## VIM – Vimentin in Macaca mulatta

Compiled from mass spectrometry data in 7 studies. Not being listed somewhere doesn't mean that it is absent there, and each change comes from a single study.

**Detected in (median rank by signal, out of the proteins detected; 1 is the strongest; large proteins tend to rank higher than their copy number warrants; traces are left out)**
• aortic arch — no. 5 of 4800 (1 study)
• carotid artery — no. 8 of 4500 (1 study)
• fallopian tube — no. 13 of 6400 (1 study)
• skin of back — no. 12 of 5300 (1 study)
• spleen — no. 15 of 6400 (1 study)
• thymus — no. 17 of 6800 (1 study)
• ovary — no. 14 of 4400 (1 study)
• pituitary gland — no. 21 of 7200 (1 study)
• lung — no. 20 of 6200 (1 study)
• facial skin — no. 17 of 3400 (1 study)
• cecum — no. 24 of 6500 (1 study)
• uterus — no. 21 of 4800 (1 study)
• duodenum — no. 24 of 5900 (1 study)
• femoral artery — no. 19 of 3500 (1 study)
• thyroid gland — no. 23 of 5000 (1 study)
• ileocecum — no. 24 of 5300 (1 study)
• stomach — no. 31 of 6600 (1 study)
• femoral vein — no. 23 of 3300 (1 study)
• adrenal gland — no. 44 of 7100 (1 study)
• heart — no. 49 of 3300 (1 study)
• kidney — no. 96 of 5900 (1 study)
• hypothalamus — no. 110 of 6100 (1 study)
• hippocampus — no. 200 of 5800 (1 study)
• frontal pole — no. 200 of 6000 (1 study)
• liver — no. 190 of 4900 (1 study)
• pancreas — no. 220 of 5300 (1 study)
• skeletal muscle — no. 140 of 2000 (1 study)
• superior temporal gyrus — no. 310 of 6000 (1 study)
• supramarginal gyrus — no. 340 of 6200 (1 study)
• cerebrospinal fluid — no. 330 of 750 (1 study)
• dorsolateral prefrontal cortex — no. 570 of 1100 (1 study)
• entorhinal cortex — no. 760 of 1300 (1 study)
• seminal plasma — no. 970 of 1600 (1 study)

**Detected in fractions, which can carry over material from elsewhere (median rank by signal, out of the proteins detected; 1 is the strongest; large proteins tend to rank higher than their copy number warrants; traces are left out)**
• prefrontal cortex, heat-stable fraction — no. 39 of 1200 (1 study)
• lens nucleus, water-insoluble fraction — no. 20 of 270 (1 study)
• lens nucleus, water-soluble fraction — no. 35 of 180 (1 study)
• amniotic fluid, depleted of abundant proteins — no. 320 of 1300 (1 study)

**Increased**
• lens nucleus of female rhesus macaques; water-insoluble vs water-soluble fraction, young: 3.1× (n=4)
• ovary of female rhesus macaques; elderly (23-27 years) vs juvenile (3 years): 1.9× (n=4)

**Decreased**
• lens nucleus of female rhesus macaques; old (14-16 years) vs young (4 years), water-soluble fraction: 2.7× (n=4)